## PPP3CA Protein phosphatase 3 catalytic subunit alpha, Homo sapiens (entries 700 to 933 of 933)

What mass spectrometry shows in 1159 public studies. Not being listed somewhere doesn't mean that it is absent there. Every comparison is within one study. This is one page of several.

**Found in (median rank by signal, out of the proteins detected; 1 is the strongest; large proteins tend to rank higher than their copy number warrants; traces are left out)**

• HK-2 cells: #3000 of 4600 (2 studies, 2900 to 3100)
• MD55A3 cells: #3900 of 7700 (1 study)
• UM-UC-3 cells: #3200 of 5200 (1 study)
• KYSE-270 cells: #4200 of 8300 (1 study)
• K029A cells: #3700 of 6600 (1 study)
• COR-L24 cells: #4300 of 8500 (1 study)
• left atrium: #3500 of 5300 (1 study)
• Burkitt lymphoma tumor: #3400 of 4900 (1 study)
• ovarian clear cell carcinoma cells: #3800 of 6100 (1 study)
• fibroblasts (Homo sapiens with Human betaherpesvirus 5): #4200 of 6900 (1 study)
• D283 Med cells: #5100 of 9600 (1 study)
• OV231 cells: #4700 of 7200 (1 study)
• trophectoderm-like cells: #5800 of 8600 (1 study)

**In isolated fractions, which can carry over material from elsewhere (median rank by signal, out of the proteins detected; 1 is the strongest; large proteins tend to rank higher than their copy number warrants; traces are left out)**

• caudate nucleus, extracellular vesicles: #40 of 840 (1 study)
• retina, lysis buffer extract: #110 of 4400 (1 study)
• brain, total lysate: #58 of 1100 (1 study)
• hippocampus, extracellular vesicles: #59 of 870 (1 study)
• IMR-90 cells, soluble fraction: #200 of 7100 (1 study)
• hippocampus, lysis buffer extract: #170 of 4300 (1 study)
• fetal cortex cerebroids, insoluble extracellular matrix fraction: #150 of 2500 (1 study)
• white matter, extracellular vesicles: #190 of 3500 (1 study)
• prefrontal cortex, extracellular vesicles: #97 of 820 (1 study)
• angular gyrus, sarkosyl-insoluble fraction: #300 of 7500 (1 study)
• frontal cortex, high-speed pellet: #120 of 1100 (1 study)
• frontal cortex, aggregate-depleted supernatant: #150 of 1500 (1 study)
• cerebral cortex, synaptoneurosomes: #300 of 5400 (1 study)
• Brodmann area 39 cortex, sarkosyl-insoluble fraction: #150 of 1200 (1 study)
• prefrontal cortex, large extracellular vesicles: #140 of 1100 (1 study)
• brain, extracellular vesicles: #240 of 2400 (2 studies, 170 to 310)
• hippocampus, RIPA buffer extract: #330 of 4200 (1 study)
• substantia nigra, neuromelanin granules: #220 of 1800 (1 study)
• cerebral cortex, microvessels: #500 of 6100 (1 study)
• substantia nigra, synaptosomes: #250 of 1100 (1 study)
• angular gyrus, Sarkosyl-soluble fraction: #490 of 4000 (1 study)
• NCI-H2081 cells, culture medium: #340 of 1400 (1 study)
• brain microvessels, microvessels: #360 of 1600 (1 study)
• spinal cord, synaptoneurosomes: #690 of 5500 (1 study)
• A549 cells, late endosomes (Homo sapiens with Influenza A virus): #830 of 7200 (1 study)
• brain white matter, myelin: #690 of 4600 (1 study)
• substantia nigra pars compacta, neuromelanin granules: #350 of 1200 (1 study)
• middle frontal gyrus, membranes: #430 of 1700 (1 study)
• MDA-MB-231 cells, extracellular vesicles: #490 of 2100 (1 study)
• engineered vascular tissue, soluble extract: #960 of 8100 (1 study)
• A549 cells, early endosomes (Homo sapiens with Influenza A virus): #920 of 7400 (1 study)
• MDA-MB-231 cells, cytosol: #720 of 4200 (1 study)
• HCT116 cells, membranes: #690 of 3800 (1 study)
• MOLM-14 cells, extracellular vesicles: #600 of 2800 (1 study)
• fibroblasts, cytosol (Homo sapiens with Murine respirovirus): #870 of 5900 (1 study)
• Jurkat cells, extracellular vesicles: #780 of 4600 (1 study)
• fibroblasts, cytosol: #900 of 6100 (1 study)
• iPSC-derived motor neurons, synaptosomes: #690 of 3300 (1 study)
• LNCaP cells, extracellular vesicles: #780 of 3800 (1 study)
• engineered vascular tissue, ECM-enriched extract (guanidine): #1100 of 7800 (1 study)
• fetal cortex cerebroids, cellular CHAPS-soluble fraction: #670 of 2700 (1 study)
• fetal cortex cerebroids, soluble ECM fraction: #700 of 2800 (1 study)
• BEAS-2B cells, cytoplasm: #830 of 3800 (1 study)
• HEK293T cells, microsomes: #1100 of 6400 (1 study)
• KG-1a cells, SMA-resistant membranes: #750 of 2700 (1 study)
• neuroblastoma xenograft, plasma membrane: #960 of 4400 (1 study)
• PANC-1 cells, culture medium: #800 of 2800 (1 study)
• MCF7 cells, extracellular vesicles: #780 of 2600 (1 study)
• P493-6 cells, membranes: #800 of 2700 (1 study)
• HEK293F cells, cytoplasm: #1200 of 5700 (1 study)
• NB-EBC1 cells, plasma membrane: #1100 of 5000 (1 study)
• HEK293T cells, extracellular vesicles: #1000 of 4200 (1 study)
• HCT116 cells, cytoplasm: #920 of 3200 (1 study)
• MDA-MB-231 cells, membranes: #1100 of 4300 (1 study)
• SK-N-BE(2)-C cells, plasma membrane: #1200 of 4900 (1 study)
• NBL-S cells, plasma membrane: #1200 of 4800 (1 study)
• retina, RIPA buffer extract: #1200 of 4600 (1 study)
• NGP cells, plasma membrane: #1300 of 5500 (1 study)
• LAPC-4 cells, extracellular vesicles: #1400 of 5600 (1 study)
• foreskin fibroblasts, cytoplasm: #1500 of 5900 (1 study)
• LS1034 cells, culture medium: #1500 of 5700 (1 study)
• HBEC34-KT cells, culture medium: #1400 of 5000 (1 study)

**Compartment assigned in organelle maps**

• cytosol: U2OS cells, NCI-H2009 cells, HEK293 cells, SGBS adipocytes, SGBS preadipocytes, iNeurons, iPSC-CMs, CFBE41o- cells, A549 cells

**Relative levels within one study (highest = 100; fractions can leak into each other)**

• pleura cancer cell lines 100, thyroid cancer cells 84, haematopoietic and lymphoid cancer cell lines 66, prostate cancer cell lines 65, down to soft tissue cancer cell lines 33
• hepatic stellate cells 100, Kupffer cells 85, liver sinusoidal endothelial cells 83, hepatocytes 12
• foreskin fibroblasts 100, induced pluripotent stem cells 54, embryoid bodies 49
• HT-29 cells 100, induced pluripotent stem cells 46, RKO cells 28
• foreskin fibroblasts 100, embryonic stem cells 48, embryoid bodies 47
• SET-2 cells 100, ME-1 cells 58, NB4 cells 55, OCI-AML3 cells 55, down to SD-1 cells 19
• COG-LL-394h cells 100, COG-LL-355h cells 98, Kasumi-10 cells 96, KOPN-8 cells 90, down to MOLT-3 cells 5
• TT cells 100, SU.86.86 cells 83, COR-L24 cells 29, KYSE-270 cells 26
• spinal cord 100, subplate 80, striatum 76, cerebral cortex 60, down to lateral ganglionic eminence 28
• SK-N-AS cells 100, CAL-33 cells 43, HEK293T cells 38, Jurkat cells 13
• stromal vascular fraction 100, white adipose tissue 59, adipocytes 46
• HCT116 cells 100, U2OS cells 86, RPE1 cells 55, HEK293T cells 37
• SNU-387 cells 100, SNU-182 cells 91, PH5CH hepatocytes 42, Hep3B cells 40, down to HuH-6 cells 9
• MCF7 cells 100, NCI-H1975 cells 74, LPS141 cells 72, BLM cells 56, down to K562 cells 4
• SW1990 cells 100, AsPC-1 cells 79, HPAC cells 65, PANC-1 cells 33, down to MIA PaCa-2 cells 11
• U2OS cells 100, MCF7 cells 45, LNCaP cells 36, A549 cells 27, down to K562 cells 7
• SNU-387 cells 100, SNU-182 cells 92, PH5CH-LTm cells 63, PH5CM-LTb1 cells 56, down to Huh-6 cells 9
• NCI-H1975 cells culture medium 100, NCI-H1437 cells culture medium 99, NCI-H23 cells culture medium 36
• GIN8 cells membranes 100, GIN28 cells membranes 91, GIN31 cells membranes 45, astrocytes membranes 34
• SK-OV-3 cells 100, KURAMOCHI cells 95, ES-2 cells 66, OVSAHO cells 60, down to JHOC-5 cells 35
• NOMO-1 cells 100, MOLM-16 cells 49, K562 cells 34
• fractions of HEK293T cells: whole 100, microsomes 71, REEP5-positive ER membrane vesicles 27
• fractions of MDA-MB-231 cells: large extracellular vesicles 100, blebbisomes 88, motile vesicles 71, small extracellular vesicles 49

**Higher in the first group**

• human 22Rv1 prostate cancer cells vs human RWPE-1 benign prostate epithelial cells; 22Rv1 prostate cancer cells vs benign RWPE-1 cells, both in MEM: 3.2× (n=3)
• chromatin fraction of human BLaER1 cells; 24 h after induction vs uninduced, both DMSO vehicle: 1.9× (n=3)
• human Calu-3 cells; SARS-CoV-2 infection (24 h) vs mock: 1.5× (n=3)
• human CD4+ T cells infected in vitro with wild-type HIV-1; tazemetostat vs DMSO, wild-type HIV-1 infection: 1.6× (n=6)
• human cerebral organoids derived from stem cells; day 70 vs day 0 of differentiation: 1.7× (n=4)
• human cerebral organoids derived from stem cells; day 120 vs day 0 of differentiation: 1.8× (n=4)
• human CHLA-25 Ewing sarcoma cells with doxycycline-inducible EWSR1-ERG shRNA; doxycycline-induced EWSR1-ERG knockdown vs untreated: 1.5× (n=3)
• 10-week cortical organoids differentiated from human induced pluripotent stem cells vs human induced pluripotent stem cells (UCLiOO017-A-1 line); cortical organoids (IDMA medium) vs undifferentiated iPSCs: 4.8× (n=3)
• 10-week cortical organoids differentiated from human induced pluripotent stem cells vs human induced pluripotent stem cells (UCLiOO017-A-1 line); cortical organoids (BrainPhys medium) vs undifferentiated iPSCs: 3.2× (n=3)
• human neural stem cells differentiated in culture for 14 days vs human neural stem cells in culture; 14 days of differentiation (PBS) vs undifferentiated: 3.1× (n=3)
• human neocortex-derived neuroepithelial stem cell cultures; 30 days of differentiation vs undifferentiated stem cells: 1.7× (n=3)
• human neocortex-derived neuroepithelial stem cell cultures; 60 days of differentiation vs undifferentiated stem cells: 2.5× (n=3)
• human neocortex-derived neuroepithelial stem cell cultures; 90 days of differentiation vs undifferentiated stem cells: 3.5× (n=3)
• human neocortex-derived neuroepithelial stem cell cultures; 120 days of differentiation vs undifferentiated stem cells: 2.2× (n=2)
• human EW-3 Ewing sarcoma cells with doxycycline-inducible EWSR1-ERG shRNA; doxycycline-induced EWSR1-ERG knockdown vs untreated: 1.8× (n=3)
• microdissected parenchymal regions of pancreas from pancreatic ductal adenocarcinoma patients; neoplastic parenchyma vs histologically healthy acinar parenchyma: 1.9× (n=9)
• patient-derived GNS166 glioma stem cells cultured as adherent neural stem cell cultures; 5 µM FRB44 vs untreated: 1.7× (n=4)
• patient-derived GNS166 glioma stem cells cultured as adherent neural stem cell cultures; 5 µM FRB56 vs untreated: 1.5× (n=4)
• extracellular vesicles from human HEK-293T cells; TSPAN2 overexpression vs CD63 overexpression: 1.9× (n=3)
• human Huh7.5 hepatoma cells transduced with lentivirus; dengue virus 2 infection vs mock, in empty-vector control cells: 1.6× (n=5)
• human hiPSC-derived Ngn2-induced neurons vs human hiPSCs; Ngn2-induced neurons (18 days) vs hiPSCs: 2.1× (n=2)
• human iPSC-derived NGN2-induced glial-free excitatory neurons (igNeurons) differentiated from iPSCs; 9 days of differentiation vs undifferentiated iPSCs: 1.6× (n=3)
• human iPSC-derived NGN2-induced glial-free excitatory neurons (igNeurons) differentiated from iPSCs; day 40 neurons vs undifferentiated iPSCs: 3× (n=3)
• intestinal biopsies (ileum or colon) from newly diagnosed, treatment-naive patients and healthy controls; Crohn's disease vs healthy control: 2× (n=67)
• human induced pluripotent stem cells differentiated into keratinocytes in culture; day 17 of differentiation vs day 0: 2.5× (n=5)
• human KOLF2.1J iPSCs differentiated into neurons in culture; day 21 of neuronal differentiation vs undifferentiated iPSCs: 1.5× (n=5)
• human KOLF2.1J iPSCs differentiated into neurons in culture; day 28 of neuronal differentiation vs undifferentiated iPSCs: 1.8× (n=5)
• human K029A melanoma cells; chronic BRAF-inhibitor resistant vs parental, both DMSO-treated: 1.8× (n=3)
• immortalized human KM155C25 skeletal muscle satellite cells; differentiation day 3 (72 h) vs proliferating myoblasts (day -1): 1.4× (n=3)
• immortalized human KM155C25 skeletal muscle satellite cells; differentiation day 4 (96 h) vs proliferating myoblasts (day -1): 1.5× (n=3)
• human LNCaP prostate cancer cells vs human RWPE-1 benign prostate epithelial cells; LNCaP prostate cancer cells vs benign RWPE-1 cells, both in MEM: 2.6× (n=3)
• human LUHMES cells differentiated towards neurons in culture; day 15 of differentiation vs day 0, wild type: 2.8× (n=3)
• human MCF-7 breast cancer cells; FGF4 (24 h) vs control: 1.6× (n=3)
• human MCF7 breast cancer cells; long-term estrogen-deprived (LTED) vs parental, both serum-starved and unstimulated: 3.1× (n=3)
• human MCF7 breast cancer cells; tamoxifen-resistant (TAMR) vs parental, both serum-starved and unstimulated: 1.9× (n=3)
• human MCF7 breast cancer cells; long-term estrogen-deprived (LTED) cells in their own estrogen-free medium vs parental cells in normal medium: 2.3× (n=3)
• human MCF7 breast cancer cells; tamoxifen-resistant (TAMR) cells with 4-hydroxytamoxifen vs parental cells in normal medium: 1.6× (n=3)
• human MCF7 breast cancer cells; long-term estrogen deprivation vs parental regular medium: 2.2× (n=3)
• human iPSC-derived patterned motor neurons; differentiation time point 10 vs time point 1: 4.6× (n=2)
• human high-grade serous ovarian cancer cells; BCL2 inhibitor (72 h) vs DMSO: 2.2× (n=3)
• human PANC-1 pancreatic cancer cells; RMC-7977 (168 h) vs DMSO: 1.6× (n=3)
• formalin-fixed paraffin-embedded pancreas tissue from people; acinar cell carcinoma vs normal: 1.8× (n=9)
• formalin-fixed paraffin-embedded pancreas tissue from people; pancreatoblastoma vs normal: 1.7× (n=9)
• formalin-fixed paraffin-embedded pancreas tissue from people; pancreatic ductal adenocarcinoma vs normal: 2.5× (n=9)
• human PaTu-8902 pancreatic cancer cells; 500 nM brequinar (7 days) vs DMSO: 1.3× (n=3)
• human PC3 prostate cancer cells vs human RWPE-1 benign prostate epithelial cells; PC3 prostate cancer cells vs benign RWPE-1 cells, both in MEM: 1.6× (n=3)
• human RC-K8 lymphoma cell clones; ZNF217 knockout vs wild type: 1.4× (n=4)
• human ReNcell neural stem cells differentiated into neurons; day 18 vs day 0 of neuronal induction, 2D culture: 1.3× (n=2)
• human THP-1 cells; Semliki Forest virus infection vs mock: 1.8× (n=4)
• human naive pluripotent stem cells differentiated in 2D culture toward trophectoderm; 2% DMSO vs N2B27 medium without DMSO: 1.6×

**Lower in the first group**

• primary B cells isolated from human peripheral blood and cultured; EBV infection (2 days) vs uninfected: 1.6× (n=3)
• primary B cells isolated from human peripheral blood and cultured; EBV infection (4 days) vs uninfected: 2.3× (n=3)
• primary B cells isolated from human peripheral blood and cultured; EBV infection (7 days) vs uninfected: 2.3× (n=3)
• primary B cells isolated from human peripheral blood and cultured; EBV infection (14 days) vs uninfected: 2.3× (n=3)
• primary B cells isolated from human peripheral blood and cultured; EBV infection (28 days) vs uninfected: 3.1× (n=3)
• brain microvessels isolated from post-mortem human cortex; development group (neonates and infants) vs children and adults: 1.8× (n=10)
• primary chronic lymphocytic leukemia B cells from peripheral blood of patients, cultured ex vivo; 96 h after BCR stimulation vs before stimulation: 1.6× (n=6)
• pan-cytokeratin-positive keratinocytes laser-microdissected from FFPE skin biopsies of people; toxic epidermal necrolysis vs healthy skin: 1.8× (n=5)
• laser-microdissected epithelial cells from human fallopian tube lesions and high-grade serous carcinoma; invasive carcinoma vs FOXJ1-negative epithelium: 1.5× (n=6)
• human HCT116 colorectal cancer cells; BRG1 knockout after 8 months vs early time point: 2× (n=2)
• human FreeStyle 293-F (HEK293) suspension cells; AAV5 triple transfection (72 h) vs mock transfection: 1.7× (n=3)
• human HFF-1 foreskin fibroblasts; HCMV infection (72 h) vs mock, in wild-type cells: 1.7× (n=4)
• human HFF-1 foreskin fibroblasts; HCMV infection (72 h) vs mock, in ZAP knockout cells: 1.6× (n=4)
• H9 human embryonic stem cells differentiating into induced neurons by NGN2 induction; day 2 vs day 0 of neuronal differentiation: 1.4× (n=2)
• H9 human embryonic stem cells differentiating into induced neurons by NGN2 induction; day 4 vs day 0 of neuronal differentiation: 1.9× (n=2)
• H9 human embryonic stem cells differentiating into induced neurons by NGN2 induction; day 6 vs day 0 of neuronal differentiation: 1.9× (n=2)
• H9 human embryonic stem cells differentiating into induced neurons by NGN2 induction; day 8 vs day 0 of neuronal differentiation: 1.6× (n=2); this study has 2 more such comparisons
• human KOLF2.1J iPSCs differentiated into neurons in culture; day 3 of neuronal differentiation vs undifferentiated iPSCs: 2.1× (n=5)
• human KOLF2.1J iPSCs differentiated into neurons in culture; day 7 of neuronal differentiation vs undifferentiated iPSCs: 1.8× (n=5)
• human Ff-I01 iPSCs differentiated into hepatocyte-like cells in 2D culture; day 4 of differentiation vs day 0 iPSCs: 2.3× (n=2)
• human Ff-I01 iPSCs differentiated into hepatocyte-like cells in 2D culture; day 7 of differentiation vs day 0 iPSCs: 3.1× (n=3)
• human Ff-I01 iPSCs differentiated into hepatocyte-like cells in 2D culture; day 9 of differentiation vs day 0 iPSCs: 2.8× (n=3)
• human Ff-I01 iPSCs differentiated into hepatocyte-like cells in 2D culture; day 11 of differentiation vs day 0 iPSCs: 2.7× (n=3); this study has 3 more such comparisons
• human jejunal enteroids derived from adult stem cells; apical-out suspension culture vs Matrigel culture, both in differentiation medium for 6 days: 1.5× (n=4)
• fresh-frozen tumour tissue from patients with liver or bile duct cancers; hepatocellular carcinoma vs intrahepatic cholangiocarcinoma on normal liver: 2.6× (n=6)
• monocyte-derived myeloid cells from healthy human blood donors vs monocytes from healthy human blood donors; M1 macrophages vs monocytes: 1.7× (n=3)
• human MCF-7 breast cancer cells FACS-sorted from 3D spheroids; co-culture with neural progenitor cells vs spheroids alone: 1.4× (n=4)
• extracellular vesicles secreted by human MOLM-14 acute myeloid leukemia cells; 100 nM crenolanib vs DMSO control: 1.4× (n=3)
• extracellular vesicles secreted by human MOLM-14 acute myeloid leukemia cells; 10 nM crenolanib plus 50 nM HPI-1 vs DMSO control: 1.3× (n=3)
• hSYN1::dTomato-positive cells FACS-sorted from telencephalic organoids grown from human H9 dual reporter stem cells; day 120 vs day 40 in hSYN1::dTomato+ neurons: 1.7× (n=3)
• human SH-SY5Y neuroblastoma cells; differentiated vs undifferentiated, wild type: 1.6× (n=3)
• human SH-SY5Y neuroblastoma cells; heterozygous USP7 knockout vs wild type, undifferentiated: 1.6× (n=3)
• human SW620 colorectal adenocarcinoma cells vs human SW480 colorectal adenocarcinoma cells; SW620 vs SW480 cells: 1.6× (n=3)
• in vitro stimulated primary human T cells; chronic vs acute stimulation at day 6: 3× (n=3)
• PMA-differentiated human THP-1 macrophages vs human THP-1 cells; PMA-differentiated M0 macrophages vs undifferentiated THP-1 monocytes: 3.1× (n=3)

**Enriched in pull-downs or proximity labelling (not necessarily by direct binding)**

• Sec61b pull-downs from human HEK293 cells; wild-type Sec61b pull-down vs control pull-down: 4.7× (n=2)
• Sec61b pull-downs from human HEK293 cells; wild-type Sec61b pull-down with ER stress-inducing drug vs control pull-down: 5.1× (n=2)
• anti-Strep pull-downs from human HEK293 Flp-In T-REx cells inducibly expressing SH-tagged bait; SH-SZT2 pull-down (starved) vs SH-GFP pull-down: 14× (n=6)
• pull-downs with recombinant K57A-Rlig1 from lysates of human HEK293 Rlig1-knockout cells vs pull-downs with beads alone from lysates of human HEK293 Rlig1-knockout cells; K57A-Rlig1 pull-down vs bead control, menadione-treated cells: 3.4× (n=3)
• anti-FLAG pull-downs from human HEK293T cells; FLAG-GABARAPL1 pull-down vs control: quantified only in GABARAPL1 WT (n=2)
• streptavidin pull-downs of newly synthesized extracellular matrix proteins from human NCI-H358 lung carcinoma cells grown in decellularized rat lung scaffolds; Ac4GalNAz-labelled pull-down vs vehicle (DMSO) pull-down: quantified only in scaffold Ac4GalNAz (n=3)
• anti-GFP pull-downs from human U2OS Flp-In/T-Rex cells expressing GFP-tagged proteins; GFP-ZNF384 pull-down vs GFP-NLS alone: 9.1× (n=3)

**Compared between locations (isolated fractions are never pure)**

• Homo sapiens; primary adipocytes vs stromal vascular fraction: 1.9× lower (n=7)
• Homo sapiens CD4+ T cells; nucleus vs cytosol, resting cells: 3.4× lower (n=3)
• Homo sapiens CD4+ T cells; membrane/organelle fraction vs cytosol, resting cells: 2.8× lower (n=3)
• Homo sapiens; artery vs adjacent parenchyma, non-demented control: 2.2× lower (n=4)
• cortical brain tissue of healthy adult humans; isolated cerebral vessels vs bulk cortical tissue: 4.4× lower (n=4)
• microdissected layers of human developing neocortex; cortical plate vs ventricular zone: 4.1× higher (n=4, technical repeats)
• Homo sapiens; embryonic stem cells vs foreskin fibroblasts: 9.2× lower (n=3)
• Homo sapiens; fibroblasts vs iPSCs: 1.8× higher (n=3)
• Homo sapiens; foreskin fibroblasts vs H9 embryonic stem cells: 1.6× higher (n=3)
• Homo sapiens; foreskin fibroblasts vs HS980 embryonic stem cells: 2.1× higher (n=3)
• Homo sapiens foreskin fibroblasts; nuclear vs cytoplasmic fraction, mock-infected: 3.1× lower (n=3)
• Homo sapiens; HCT116 vs HCT15 cells, both with BSA vehicle: 4.2× higher (n=6)
• Homo sapiens HEK293F cells; nuclear fraction vs cytoplasmic fraction: 2.3× lower (n=4)
• human HEK293T cells expressing cleavable epitope-tagged REEP5; microsomes vs cell lysate: 1.5× lower (n=3)
• human HEK293T cells expressing cleavable epitope-tagged SEC61b; microsomes vs cell lysate: 1.5× lower (n=3)
• Homo sapiens; hepatic stellate cells vs hepatocytes: 9× higher (n=3)
• Homo sapiens; HepG2 cells vs PH5CH hepatocytes: 1.6× lower (n=3)
• Homo sapiens; HLE cells vs PH5CH hepatocytes: 1.6× lower (n=3)
• Homo sapiens; HT-29 cells vs iPSCs: 2.2× higher (n=3)
• Homo sapiens iPSC-derived cortical neurons; neurites vs somata, wild-type ZNF804A: 2× higher (n=5)
• Homo sapiens; KURAMOCHI vs OVSAHO cells: 1.6× higher (n=6)
• Homo sapiens; KURAMOCHI vs NIHOVCAR3 cells: 2× higher (n=6)
• Homo sapiens; KURAMOCHI vs CAOV3 cells: 2× higher (n=6)
• Homo sapiens; liver sinusoidal endothelial cells vs hepatocytes: 7× higher (n=3)
• Homo sapiens; low-density vs normal-density neutrophils, both from G-CSF-treated donors: 2.4× lower (n=6)
• human neural stem cells; nucleus vs cytosol: 1.9× lower (n=4)
• Homo sapiens; hSYN1::dTomato+ neurons vs SOX2::EGFP+ progenitors at day 40: 1.8× higher (n=3)
• Homo sapiens; hSYN1::dTomato+ neurons vs SOX2::EGFP+ progenitors at day 60: 1.9× higher (n=3)
• Homo sapiens; hSYN1::dTomato+ neurons vs SOX2::EGFP+ progenitors at day 90: 1.5× higher (n=3)
• Homo sapiens; PC3 vs 22RV1 cells, both vehicle controls in full medium: 2.6× lower (n=2)
• Homo sapiens prefrontal cortex; large EVs vs small EVs, both from non-demented controls: 17× higher (n=3, technical repeats)
• Homo sapiens; RKO cells vs iPSCs: 1.6× lower (n=3)
• Homo sapiens skeletal muscle; type II vs type I fibers, before training: 1.7× higher (n=12)
• Homo sapiens skeletal muscle fibers; fast-twitch vs slow-twitch fibers, before training: 2× higher (n=5)
• human SW480 colorectal cancer cells; small extracellular vesicles vs cell lysate: 2.9× higher (n=3)
• human SW480 colorectal cancer cells; large extracellular vesicles vs cell lysate: 3.7× higher (n=3)
• Homo sapiens; whole adipose tissue vs stromal vascular fraction: 1.5× lower (n=7)
• Homo sapiens white matter; purified myelin vs white matter homogenate: 7.8× lower (n=2)

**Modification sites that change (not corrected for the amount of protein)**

• S469 phosphorylation (Q08209): human RPE1 epithelial cells; DYRK1B-SFB overexpression (doxycycline, 36 h) vs DYRK1B control line: 2.3× higher (n=2)
• S469 phosphorylation (Q08209): human RPE-1 retinal pigment epithelial cells; DYRK1A(WT)-SFB overexpression vs parental: 1.4× higher (n=4)
• S469 phosphorylation (Q08209): human RPE-1 retinal pigment epithelial cells; kinase-dead DYRK1A(K188R)-SFB vs wild-type DYRK1A-SFB overexpression: 1.4× lower (n=4)
• S492 phosphorylation (Q08209): human ML-1 cells; 10% serum (10 min) vs untreated: 8.9× higher (n=4)
• S498 phosphorylation (Q08209): human DLD-1 cells; 10% serum (10 min) vs untreated: 11× higher (n=4)